Title: PACSIN3, Protein kinase C and casein kinase substrate in neurons 3, Sus scrofa

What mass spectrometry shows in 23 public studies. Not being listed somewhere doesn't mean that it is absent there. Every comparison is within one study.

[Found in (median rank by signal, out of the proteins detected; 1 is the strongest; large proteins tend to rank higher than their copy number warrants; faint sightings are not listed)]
- longissimus dorsi muscle | #210 of 5100 (1 study)
- left atrium | #450 of 5200 (1 study)
- right ventricle | #440 of 5000 (1 study)
- left ventricle | #450 of 5000 (1 study)
- right atrium | #490 of 5200 (1 study)
- skeletal muscle | #390 of 1900 (2 studies, 310 to 470)
- skeletal muscle | #260 of 780 (1 study)
- heart | #530 of 1400 (1 study)
- fermented sausage (Sus scrofa with Lactococcus lactis) | #650 of 1900 (1 study)
- heart left ventricle | #540 of 1300 (1 study)
- heart | #790 of 2400 (1 study)
- lung | #1200 of 4600 (1 study)
- liver | #1100 of 3700 (2 studies, 930 to 1200)
- vocal fold | #730 of 1600 (1 study)
- kidney | #1300 of 3300 (1 study)
- anterior pituitary cells | #2100 of 6400 (1 study)
- pancreas | #2500 of 6900 (1 study)
- endometrium | #2400 of 5100 (1 study)
- caudate nucleus | #2600 of 5100 (1 study)
- pancreatic ductal organoids | #3700 of 8300 (1 study)
- lung | #3300 of 6100 (1 study)
- cerebral cortex | #3200 of 4600 (1 study)

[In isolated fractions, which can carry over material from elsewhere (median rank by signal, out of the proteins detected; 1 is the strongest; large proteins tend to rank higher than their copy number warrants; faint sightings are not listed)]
- seminal plasma, extracellular vesicles | #54 of 1700 (3 studies, 40 to 170)
- gastric parietal cells, tubulovesicles | #560 of 2400 (1 study)

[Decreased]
- longissimus dorsi muscle of large-body Lijiang pigs | 6 months vs 0 months old, large-body Lijiang pigs | 1.7× (n=3)